**TG 10:0_16:0_16:0**

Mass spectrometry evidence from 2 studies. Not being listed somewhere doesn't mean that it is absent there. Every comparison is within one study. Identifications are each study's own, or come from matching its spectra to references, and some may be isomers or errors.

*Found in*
* blood plasma (Homo sapiens) [1 study]
* lung (Mus musculus) [1 study]
* lung (Mus musculus with Mycobacterium tuberculosis) [1 study]